Bordetella pertussis nusG Transcription termination/antitermination protein NusG

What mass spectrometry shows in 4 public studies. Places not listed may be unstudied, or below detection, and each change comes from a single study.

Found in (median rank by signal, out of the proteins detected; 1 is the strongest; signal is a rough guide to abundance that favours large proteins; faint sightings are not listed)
  cultured cells [no. 200 of 1500 (4 studies, 120 to 350)]

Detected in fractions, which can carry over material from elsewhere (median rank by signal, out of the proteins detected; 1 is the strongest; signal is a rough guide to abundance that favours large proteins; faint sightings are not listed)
  cultured cells, culture medium [no. 130 of 710 (1 study)]

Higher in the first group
  Bordetella pertussis Tohama I cultured in Steiner-Scholte medium | hfq deletion vs wild type, both in iron-replete medium | 1.5× (n=4)
  Bordetella pertussis Tohama I cultured in Steiner-Scholte medium | iron-depleted vs iron-replete medium, wild type | 2.2× (n=4)